Title: Candida albicans OSM1 Fumarate reductase [Q59T35]

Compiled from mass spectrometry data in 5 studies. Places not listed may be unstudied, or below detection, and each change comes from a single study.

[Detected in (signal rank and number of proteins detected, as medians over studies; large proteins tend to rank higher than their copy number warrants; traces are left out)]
  cultured cells — rank 600 of 3600 (3 studies, 440 to 800)
  bone marrow-derived macrophages (Mus musculus with Candida albicans) — rank 1500 of 9300 (1 study)

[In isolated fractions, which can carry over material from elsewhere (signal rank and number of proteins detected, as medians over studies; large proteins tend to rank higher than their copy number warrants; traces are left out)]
  cultured cells, mitochondria — rank 560 of 2000 (1 study)